Title: LOC123046712 (Prefoldin subunit 5) in Triticum aestivum [A0A3B5XZG7]

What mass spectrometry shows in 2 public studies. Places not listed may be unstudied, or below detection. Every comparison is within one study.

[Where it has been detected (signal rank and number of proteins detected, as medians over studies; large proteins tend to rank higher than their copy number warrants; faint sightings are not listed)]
* wheat flour | no. 580 of 1900 (1 study)
* leaf | no. 1400 of 4100 (1 study)

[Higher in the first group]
* drought (20% PEG-6000, 8 days) vs control, in leaves of hydroponically grown wheat seedlings (cultivar Leningradskaya 6): 1.6x (n=3)